Dicoumaroylspermidine

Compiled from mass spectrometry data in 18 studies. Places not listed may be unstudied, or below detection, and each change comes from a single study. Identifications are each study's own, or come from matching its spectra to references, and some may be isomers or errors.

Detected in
feces (Mus musculus) | 5 studies
feces (microbial community with Mus musculus) | 2 studies
honey (Apis mellifera) | 1 study
broccoli (Brassica oleracea) | 1 study
root (Colocasia esculenta) | 1 study
soy-based feed (Glycine max) | 1 study
pine nuts (Pinus sp.) | 1 study
ant refuse (Trachymyrmex septentrionalis) | 1 study
grain (Zea mays) | 1 study
plant tissue (Zea mays) | 1 study
corn-based feed (Zea mays) | 1 study
bird supplement (food metagenome) | 1 study
prepared food (food metagenome) | 1 study
food (various food source organisms) | 1 study

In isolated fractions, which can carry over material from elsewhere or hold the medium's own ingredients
egg, polar extract (Apis mellifera) | 1 study